== Lox Protein-lysine 6-oxidase, Rattus norvegicus ==

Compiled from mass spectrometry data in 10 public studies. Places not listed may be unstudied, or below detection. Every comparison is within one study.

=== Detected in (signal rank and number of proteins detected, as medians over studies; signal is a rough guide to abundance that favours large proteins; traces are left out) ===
- tendon  rank 92 of 220 (1 study)
- bone marrow mesenchymal stromal cells  rank 800 of 7300 (1 study)
- astrocytes  rank 640 of 3700 (1 study)
- biotube graft  rank 640 of 1600 (1 study)
- atrial cardiomyocytes  rank 3000 of 4400 (1 study)

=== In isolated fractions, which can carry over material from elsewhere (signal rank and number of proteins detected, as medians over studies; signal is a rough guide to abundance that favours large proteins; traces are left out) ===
- L6 myoblasts, membranes  rank 1700 of 6200 (1 study)

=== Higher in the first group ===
- lung tissue of rats; 6 h after oleic acid vs before treatment: 2.2x (n=3)

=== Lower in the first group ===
- angiotumoroids of primary rat breast tumor cells co-cultured with adipose-derived microvascular fragments in low-attachment culture vs spheroids of primary rat breast tumor cells grown in low-attachment culture; angiotumoroid (tumor cells plus microvascular fragments) vs tumor cell spheroid: quantified only in Tumor spheroid (n=4)
- membrane-enriched fraction of rat L6 myoblast cell line differentiated into myotubes; 1 day of differentiation vs undifferentiated myoblasts: 1.7x (n=3)
- membrane-enriched fraction of rat L6 myoblast cell line differentiated into myotubes; 3 days of differentiation vs undifferentiated myoblasts: 2.6x (n=3)
- membrane-enriched fraction of rat L6 myoblast cell line differentiated into myotubes; 7-day myotubes vs undifferentiated myoblasts: 3.4x (n=3)
- liver microsomal fraction of adult male Wistar rats; morphine (10 mg/kg daily, 10 days) vs saline control: 2.2x (n=3)

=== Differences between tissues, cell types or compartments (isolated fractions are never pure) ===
- femoral bone tissue of rats; defect callus with scaffold vs contralateral bone, diabetic rats, 21 days: 1.3x lower (n=4)